**Cecal metabolites of 129S6/SvEvTac mice on high-fat diet versus chow**

129S6/SvEvTac mice ate either standard chow or a lard-based diet with 60% of calories from fat, from 7 to 11 weeks of age. The high-fat group also received placebo drinking water. A targeted negative-mode LC-MS panel measured fatty acids, bile acids and eicosanoids in cecal contents.

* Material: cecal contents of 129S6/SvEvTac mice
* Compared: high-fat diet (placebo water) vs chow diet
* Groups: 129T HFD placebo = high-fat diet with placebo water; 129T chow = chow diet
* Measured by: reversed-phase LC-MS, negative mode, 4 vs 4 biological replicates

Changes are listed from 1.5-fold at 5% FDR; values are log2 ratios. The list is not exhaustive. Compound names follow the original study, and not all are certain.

Of 36 compounds tested, 8 were higher and 3 lower in “129T HFD placebo” than in “129T chow”.

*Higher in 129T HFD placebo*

| molecule | log2 fold change |
| --- | --- |
| Taurodeoxycholic acid | +8.0 |
| Taurocholic acid | +6.2 |
| Taurolithocholic acid | +5.7 |
| Glycocholic acid | +5.6 |
| Glycodeoxycholic acid | +4.6 |
| Tauro-beta-muricholic acid | +4.3 |
| Taurohyodeoxycholic acid or Tauroursodeoxycholic acid | +3.8 |
| Taurochenodeoxycholic acid | +2.6 |

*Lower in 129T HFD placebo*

| name | log2 fold change |
| --- | --- |
| EPA | -4.2 |
| Docosapentaenoic acid | -2.9 |
| DHA | -2.3 |

Taurine- and glycine-conjugated bile acids rise steeply on the high-fat diet, led by taurodeoxycholic and taurocholic acid. This fits with greater bile secretion in response to dietary fat, and possibly with less bacterial deconjugation. The omega-3 fatty acids EPA, docosapentaenoic acid and DHA are lower.